benC, Benzoate 1,2-dioxygenase electron transfer component, Pseudomonas putida

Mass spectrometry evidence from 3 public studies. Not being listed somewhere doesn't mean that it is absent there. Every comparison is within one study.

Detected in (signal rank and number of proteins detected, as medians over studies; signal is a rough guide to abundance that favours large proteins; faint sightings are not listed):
* cultured cells [#1100 of 2900 (2 studies, 1100 to 1200)]

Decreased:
* 48 h vs 8 h in tubes, in Pseudomonas putida KT2440 engineered strain 2595: quantified only in tube 8 h (n=3)
* 0.5 uM PQQ vs DMSO, start-phase culture, in Pseudomonas putida KT2440 cells: 6.7× (n=4)
* 50 uM PQQ vs DMSO, start-phase culture, in Pseudomonas putida KT2440 cells: 4.4× (n=4)